Homo sapiens UBXN4 UBX domain-containing protein 4 (entries 1 to 258 of 774)

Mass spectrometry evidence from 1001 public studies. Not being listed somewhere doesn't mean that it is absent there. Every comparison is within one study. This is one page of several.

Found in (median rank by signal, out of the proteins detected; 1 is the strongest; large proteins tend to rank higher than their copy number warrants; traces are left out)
* valve interstitial cells	no. 690 of 7600 (1 study)
* Huh7 cells (Homo sapiens with MERS coronavirus)	no. 670 of 6900 (1 study)
* RCC4 cells	no. 780 of 6300 (1 study)
* induced hepatocytes	no. 770 of 5900 (1 study)
* astrocytes (Homo sapiens with Human immunodeficiency virus 1 with Severe acute respiratory syndrome coronavirus 2)	no. 850 of 5600 (1 study)
* Hs 578T cells	no. 870 of 5800 (1 study)
* iPSC-derived endothelial cells	no. 960 of 6700 (1 study)
* astrocytes (Homo sapiens with Severe acute respiratory syndrome coronavirus 2)	no. 940 of 5600 (1 study)
* proximal tubular epithelial cells	no. 1000 of 6400 (1 study)
* retinal pigment epithelium	no. 1200 of 7100 (1 study)
* LNCaP AI cells	no. 1100 of 6700 (1 study)
* tumor	no. 1100 of 6200 (1 study)
* CA1 region of hippocampus	no. 1000 of 5300 (1 study)
* RH36 cells	no. 940 of 4300 (1 study)
* N/TERT-1 keratinocytes	no. 1200 of 6900 (1 study)
* ARPE-19 cells	no. 1300 of 8300 (1 study)
* bone marrow plasma cells	no. 990 of 4400 (2 studies, 590 to 1400)
* HMC3 cells	no. 1400 of 8100 (2 studies, 980 to 1800)
* CD4+ T cells	no. 1400 of 7700 (2 studies, 540 to 2200)
* MNT-1 cells	no. 1200 of 5800 (2 studies, 940 to 1400)
* fibroblasts (Homo sapiens with human cytomegalovirus)	no. 1300 of 6600 (1 study)
* OV231 cells	no. 1300 of 7200 (1 study)
* A549-ACE2 cells (Homo sapiens with Severe acute respiratory syndrome coronavirus 2)	no. 1200 of 5700 (1 study)
* microglia	no. 1400 of 7200 (1 study)
* BT-20 cells	no. 1200 of 6000 (2 studies, 890 to 1600)
* CD34+ hematopoietic stem/progenitor cells	no. 1400 of 7000 (1 study)
* HSMM-C3 cells	no. 1100 of 4100 (1 study)
* SW1990 cells	no. 1400 of 7000 (1 study)
* A549-ACE2 cells (Homo sapiens with Severe acute respiratory syndrome-related coronavirus)	no. 1200 of 5700 (1 study)
* MDA-MB-435 cells	no. 740 of 2000 (1 study)
* NUGC-4 cells	no. 810 of 2300 (1 study)
* fibroblasts (Homo sapiens with Human betaherpesvirus 5)	no. 1400 of 6900 (1 study)
* differentiated neurons	no. 980 of 3200 (1 study)
* LX-2 cells	no. 1500 of 7300 (2 studies, 1200 to 1800)
* ovarian clear cell carcinoma cells	no. 1400 of 6100 (1 study)
* HFE145 cells	no. 870 of 2400 (1 study)
* MKN45 cells	no. 880 of 2400 (1 study)
* VL-17A cells	no. 1400 of 6100 (1 study)
* KYSE-270 cells	no. 1600 of 8300 (1 study)
* GSC456 glioblastoma stem cells	no. 1500 of 7000 (1 study)
* Calu-3 cells (Homo sapiens with Severe acute respiratory syndrome coronavirus 2)	no. 1600 of 7400 (4 studies, 1100 to 2500)
* right ventricle myocardium	no. 940 of 2600 (1 study)
* pancreatic cancer cells	no. 1400 of 6300 (3 studies, 860 to 2100)
* Ishikawa cells	no. 1300 of 5400 (2 studies, 1300 to 1400)
* hCMEC/D3 cells	no. 1400 of 5500 (2 studies, 1300 to 1400)
* Huh7 cells (Homo sapiens with Severe acute respiratory syndrome coronavirus 2)	no. 1400 of 5900 (2 studies, 1200 to 1600)
* dermal fibroblasts	no. 1400 of 5800 (7 studies, 1200 to 2700)
* telencephalic organoids	no. 1400 of 5900 (1 study)
* glioblastoma primary cells	no. 1100 of 3200 (1 study)
* MDA-MB-415 cells	no. 1200 of 4000 (1 study)
* QBI-293 cells	no. 1600 of 7000 (1 study)
* Calu-3 cells	no. 1600 of 7400 (2 studies, 1100 to 2100)
* HepAD38 cells	no. 1300 of 4400 (1 study)
* Huh7 cells (Homo sapiens with SARS coronavirus)	no. 1500 of 6500 (1 study)
* exocrine pancreas	no. 1500 of 5800 (2 studies, 1200 to 1700)
* NCI-H292 cells	no. 1500 of 6000 (1 study)
* PEO1 cells	no. 1500 of 6300 (1 study)
* EBC-1 cells	no. 1400 of 5000 (2 studies, 1000 to 1700)
* skin tumor	no. 1600 of 6500 (1 study)
* CD8+ CAR-T cells	no. 1600 of 6400 (1 study)
* HSC-6 cells	no. 1100 of 3200 (1 study)
* U-87 MG cells	no. 1700 of 7900 (2 studies, 1300 to 2200)
* SEM cells	no. 1800 of 8100 (1 study)
* K029A cells	no. 1600 of 6600 (1 study)
* kidney tubules	no. 1400 of 5000 (1 study)
* LS174T cells	no. 1500 of 6000 (1 study)
* testis	no. 1500 of 5700 (1 study)
* iPSC-derived astrocytes	no. 1600 of 6800 (4 studies, 1100 to 2000)
* U1 cells (Homo sapiens with Human immunodeficiency virus 1)	no. 1600 of 6400 (1 study)
* esophagus	no. 1200 of 3400 (3 studies, 130 to 1900)
* metastatic pancreatic ductal adenocarcinoma tumor	no. 1700 of 7000 (1 study)
* MRC-5 cells (Homo sapiens with Simian adenovirus Y25 with Severe acute respiratory syndrome coronavirus 2)	no. 1500 of 5900 (1 study)
* hepatic stellate cells	no. 1600 of 6400 (1 study)
* Patu-T cells	no. 1100 of 2800 (1 study)
* 293T cells	no. 1800 of 7600 (1 study)
* adrenal gland	no. 1600 of 6300 (3 studies, 1200 to 3100)
* luminal progenitor cells	no. 1600 of 5800 (1 study)
* Flp-In T-REx 293 cells	no. 1900 of 8300 (1 study)
* hTERT-BJ-5ta fibroblasts	no. 980 of 2300 (1 study)
* lung tumor	no. 1500 of 5700 (4 studies, 1300 to 2600)
* AC16 cells	no. 1600 of 6500 (2 studies, 1400 to 1900)
* CD4+ CAR-T cells	no. 1500 of 5100 (1 study)
* hepatocytes	no. 1300 of 3800 (6 studies, 1000 to 1700)
* HEK293A cells	no. 1400 of 4400 (1 study)
* Huh7 cells	no. 1700 of 7200 (11 studies, middle half 1400 to 2300)
* differentiated neural progenitor cells	no. 1600 of 5900 (1 study)
* 293T cells (Homo sapiens with Severe acute respiratory syndrome coronavirus 2)	no. 1800 of 7600 (1 study)
* NCI-H929 cells	no. 1900 of 8500 (1 study)
* lung microvascular endothelial cells	no. 1400 of 4600 (1 study)
* astrocytes	no. 1400 of 4800 (2 studies, 830 to 2000)
* bone marrow stromal stem cells	no. 1300 of 3700 (1 study)
* B cells	no. 1500 of 4900 (2 studies, 1300 to 1600)
* HCC1937 cells	no. 1300 of 4100 (1 study)
* cultured cancer cells	no. 1900 of 8300 (1 study)
* peripheral blood mononuclear cells	no. 1700 of 6100 (4 studies, 1400 to 2500)
* A673 cells	no. 1600 of 5900 (2 studies, 1600 to 1700)
* urothelial cells	no. 1800 of 7500 (1 study)
* pancreatic neuroendocrine neoplasm	no. 1800 of 7000 (1 study)
* bone marrow mesenchymal stem cells	no. 1400 of 4000 (3 studies, 1100 to 3000)
* liver sinusoidal endothelial cells	no. 1800 of 6800 (1 study)
* jejunal enteroids	no. 1800 of 6700 (1 study)
* RKO cells	no. 1700 of 6100 (6 studies, 1300 to 2800)
* BT12 cells	no. 1000 of 2400 (1 study)
* jejunal enterocytes	no. 1700 of 6200 (1 study)
* T-ALL cells	no. 1900 of 7500 (1 study)
* articular chondrocytes	no. 1800 of 7200 (1 study)
* JHOC-5 cells	no. 1800 of 6900 (2 studies)
* DAOY cells	no. 1700 of 5900 (2 studies, 820 to 2600)
* HFFF-TERT fibroblasts	no. 1800 of 6900 (2 studies, 1300 to 2400)
* HUVEC	no. 1700 of 6300 (6 studies, 1000 to 3000)
* diffuse intrinsic pontine glioma cells	no. 1300 of 3300 (1 study)
* hepatocyte-like cells	no. 1300 of 3300 (1 study)
* iPSC-derived neural cells	no. 2000 of 8300 (1 study)
* bladder cancer cell lines	no. 1600 of 4900 (1 study)
* perirhinal cortex	no. 1600 of 4900 (1 study)
* bronchial epithelial cells	no. 1500 of 4600 (2 studies, 1200 to 1800)
* bronchial epithelial cells (Homo sapiens with Severe acute respiratory syndrome-related coronavirus)	no. 1700 of 5400 (1 study)
* bronchial epithelial cells (Homo sapiens with Severe acute respiratory syndrome coronavirus 2)	no. 1700 of 5400 (1 study)
* glioblastoma stem cells	no. 1200 of 2900 (2 studies, 540 to 1900)
* SU.86.86 cells	no. 2000 of 7900 (1 study)
* HaCaT cells (Homo sapiens with Human alphaherpesvirus 1)	no. 1700 of 5800 (1 study)
* OE33 cells	no. 1500 of 4600 (2 studies, 840 to 2200)
* ABC-1 cells	no. 1300 of 3300 (1 study)
* IMR-90 cells	no. 2000 of 7500 (1 study)
* urothelial cells (Homo sapiens with BK polyomavirus)	no. 2000 of 7500 (1 study)
* SK-MEL-28 cells	no. 1900 of 7000 (2 studies, 1400 to 2400)
* double-positive cells	no. 1700 of 5800 (1 study)
* myoblasts	no. 1300 of 3400 (1 study)
* liver spheroids	no. 1800 of 5900 (1 study)
* gastric cancer cell lines	no. 2000 of 7500 (1 study)
* EA.hy926 cells	no. 2000 of 7900 (2 studies, 1900 to 2200)
* keratinocytes	no. 1500 of 4200 (5 studies, 960 to 2700)
* RERF-LC-KJ cells	no. 1300 of 3300 (1 study)
* endometrium	no. 1500 of 4000 (1 study)
* MRC-5 cells	no. 1600 of 4700 (2 studies, 1500 to 1700)
* lung adenocarcinoma cells	no. 2000 of 7100 (2 studies, 1400 to 2500)
* pancreatic islets	no. 1800 of 5800 (2 studies, 1700 to 1900)
* stem cell-derived cerebral organoids	no. 1700 of 5600 (1 study)
* synovial membrane	no. 2000 of 7000 (1 study)
* primary hepatocytes	no. 1700 of 5400 (2 studies, 1600 to 1900)
* 1411H cells	no. 1100 of 2100 (1 study)
* right atrial appendage	no. 1500 of 3900 (1 study)
* RD cells	no. 2100 of 7700 (2 studies, 1900 to 2300)
* ovarian carcinoma	no. 1600 of 4400 (1 study)
* skeletal muscle myotubes	no. 1400 of 3400 (2 studies)
* neuroepithelial stem cells	no. 1400 of 3200 (1 study)
* HCCLM3 cells	no. 1800 of 5800 (1 study)
* HFFF-TERT fibroblasts (Homo sapiens with Vaccinia virus)	no. 2000 of 6900 (2 studies, 1300 to 2700)
* myoblasts (Homo sapiens with Zika virus)	no. 1400 of 3300 (1 study)
* H460 cells	no. 1700 of 4800 (2 studies, 1400 to 1900)
* HepG2 cells	no. 1900 of 6200 (19 studies, middle half 1300 to 2500)
* umbilical vein endothelial cells	no. 1800 of 5600 (4 studies, 940 to 4100)
* cytotrophoblast progenitor cells	no. 1300 of 2900 (1 study)
* liver	no. 1700 of 4800 (16 studies, middle half 1600 to 2200)
* H1688 cells	no. 1100 of 2200 (1 study)
* C-28/I2 cells	no. 1500 of 3800 (1 study)
* TT cells	no. 2200 of 8100 (1 study)
* carotid artery	no. 1200 of 2200 (1 study)
* MFM223 and MDA-MB-231 cells	no. 2100 of 6900 (1 study)
* RC-K8 cells	no. 2200 of 7800 (1 study)
* iPSC-derived macrophages	no. 1800 of 5300 (3 studies, 1500 to 2800)
* SCC-25 cells	no. 1400 of 3300 (1 study)
* mesenchymal stem cells	no. 1700 of 4800 (4 studies, 1100 to 3900)
* skin fibroblasts	no. 1600 of 4100 (9 studies, middle half 1300 to 1800)
* meibomian gland carcinoma cells	no. 1500 of 3800 (1 study)
* monocyte-derived macrophages	no. 1900 of 5700 (7 studies, 1600 to 2900)
* mature monocyte-derived dendritic cells (Homo sapiens with human herpesvirus 2)	no. 1600 of 3800 (1 study)
* MD55A3 cells	no. 2200 of 7700 (1 study)
* SNU-387 cells	no. 2000 of 6300 (2 studies, 1600 to 2400)
* acute myeloid leukemia cells	no. 1600 of 4300 (1 study)
* NCI-H838 cells	no. 1400 of 3100 (1 study)
* fibroblasts	no. 1900 of 5700 (6 studies, 1400 to 2400)
* VCaP cells	no. 2000 of 6300 (2 studies, 1200 to 2800)
* iPSC-derived microglia	no. 2000 of 6500 (3 studies, 1300 to 4300)
* HMy2.C1R cells	no. 2200 of 7700 (1 study)
* dermal lymphatic endothelial cells	no. 1700 of 4600 (1 study)
* AC16 cells (Homo sapiens with Severe acute respiratory syndrome coronavirus 2)	no. 1700 of 4400 (1 study)
* NCI-H2030 cells	no. 1900 of 5600 (2 studies, 1700 to 2100)
* RPMI-8226 cells	no. 2000 of 6200 (2 studies, 1600 to 2400)
* MEG-01 cells	no. 2200 of 7300 (2 studies, 1500 to 2900)
* intestinal epithelial cell monolayers	no. 1900 of 5500 (1 study)
* entorhinal cortex	no. 1800 of 4800 (1 study)
* T47D cells	no. 1800 of 4700 (6 studies, 1000 to 3500)
* Mono-Mac-6 cells	no. 2000 of 6000 (1 study)
* neurons	no. 1900 of 5800 (1 study)
* frontal lobe	no. 1400 of 2900 (1 study)
* low-grade serous ovarian carcinoma cell lines	no. 1900 of 5500 (1 study)
* blood outgrowth endothelial cells	no. 2300 of 8300 (1 study)
* melanoma tumor	no. 1300 of 2700 (1 study)
* tonsil	no. 1800 of 5000 (1 study)
* RMG-1 cells	no. 1300 of 2500 (1 study)
* left ventricle myocardium	no. 1400 of 2700 (2 studies, 970 to 1700)
* cholangiocytes	no. 2200 of 7500 (1 study)
* kidney organoids	no. 1600 of 3800 (2 studies, 1400 to 1800)
* HK-2 cells	no. 1800 of 4600 (2 studies, 1400 to 2200)
* liver metastasis	no. 2200 of 7000 (1 study)
* aortic endothelial cells	no. 2000 of 6100 (2 studies, 1300 to 2800)
* Huh-7 Lunet cells	no. 1400 of 2700 (1 study)
* Panc 10.05 cells	no. 1900 of 5500 (1 study)
* mobilized peripheral blood CD34+ cells	no. 2400 of 8300 (1 study)
* organotypic epidermis	no. 2100 of 6700 (1 study)
* H4 cells	no. 1900 of 5100 (1 study)
* SK-MEL-239 cells	no. 1800 of 4700 (1 study)
* A-498 cells	no. 2300 of 7400 (1 study)
* nasal epithelium ALI culture	no. 1700 of 4300 (1 study)
* pancreas	no. 1800 of 4500 (5 studies, 1100 to 2900)
* ovarian tumor	no. 2300 of 7300 (3 studies, 1900 to 2500)
* H441 cells	no. 2300 of 7600 (3 studies, 210 to 3700)
* OVCAR-3 cells	no. 2500 of 8700 (2 studies, 1500 to 3400)
* skin organoid epidermis	no. 2200 of 7100 (1 study)
* AsPC-1 cells	no. 1900 of 5300 (2 studies, 1900 to 2000)
* MIA PaCa-2 cells	no. 2100 of 6100 (7 studies, 1500 to 3300)
* intestinal organoid monolayers (Homo sapiens with microbial community)	no. 2100 of 6300 (1 study)
* embryonic stem cells	no. 2200 of 7100 (6 studies, 1600 to 2900)
* BT40 cells	no. 1800 of 4600 (1 study)
* renal proximal tubular epithelial cells	no. 2300 of 7500 (1 study)
* nasal epithelium ALI culture (Homo sapiens with Severe acute respiratory syndrome coronavirus 2)	no. 1800 of 4300 (1 study)
* HL-60 cells	no. 2000 of 5700 (3 studies, 2000 to 2500)
* low-grade serous ovarian cancer cells	no. 1600 of 3400 (1 study)
* enteroids	no. 2100 of 6300 (1 study)
* SNU-C5 cells (Homo sapiens with Escherichia coli)	no. 2600 of 9100 (1 study)
* iPSC-derived retinal pigment epithelium	no. 2300 of 7600 (1 study)
* lymphoma cell lines	no. 2600 of 9100 (1 study)
* pericytes (Homo sapiens with Severe acute respiratory syndrome coronavirus 2)	no. 2200 of 6500 (1 study)
* liver endothelial cells	no. 2500 of 8400 (1 study)
* SW1463 cells	no. 2500 of 8600 (1 study)
* glioblastoma cells	no. 2200 of 6400 (5 studies, 1200 to 4000)
* MCF10A cells	no. 2200 of 6300 (7 studies, 1900 to 4200)
* renal proximal tubular epithelial cells (Homo sapiens with BK polyomavirus)	no. 2400 of 7500 (1 study)
* OVCAR-8 cells	no. 2100 of 6000 (3 studies, 1300 to 2200)
* brain microvascular endothelial cells	no. 1900 of 4900 (5 studies, 1400 to 2800)
* pericytes	no. 2200 of 6500 (1 study)
* olfactory neuroepithelial cells	no. 1500 of 2900 (1 study)
* ReN-derived astrocytes	no. 1300 of 2300 (1 study)
* LGG275 astrocytoma cells	no. 2000 of 5300 (1 study)
* COR-L24 cells	no. 2500 of 8500 (1 study)
* HaCaT cells	no. 2300 of 7100 (4 studies, 1700 to 2700)
* neuroblastoma cells	no. 1100 of 1600 (1 study)
* colon mucosa	no. 1900 of 4600 (2 studies, 1800 to 2000)
* NALM-6 cells	no. 2500 of 8100 (1 study)
* T-REx-293 cells	no. 2300 of 7100 (2 studies, 2100 to 2500)
* coronary artery endothelial cells	no. 1700 of 3900 (2 studies, 1600 to 1900)
* prefrontal cortex	no. 2600 of 8500 (1 study)
* mammary xenograft tumor (Homo sapiens with Mus musculus)	no. 2500 of 8100 (1 study)
* SNU-C5 cells	no. 2500 of 8000 (1 study)
* brain endothelial cells	no. 2600 of 8500 (1 study)
* HPAC cells	no. 2200 of 6100 (1 study)
* HBEC3-KT cells	no. 1900 of 4600 (1 study)
* fibroblasts (Homo sapiens with Murine respirovirus)	no. 2400 of 7300 (1 study)
* TIG-3 cells	no. 2300 of 6700 (1 study)
* OV81.2 cells	no. 2400 of 7200 (1 study)
* amniotic fluid cells	no. 1500 of 2700 (1 study)
* CaOV3 cells	no. 2000 of 5000 (1 study)
* iris	no. 1500 of 2800 (1 study)
* neural stem cells	no. 2600 of 8400 (2 studies, 1600 to 3500)
* kidney tubular epithelial cells	no. 2700 of 9200 (1 study)
* anterior lens capsule	no. 2100 of 5500 (1 study)
* WM239A cells	no. 2400 of 7200 (1 study)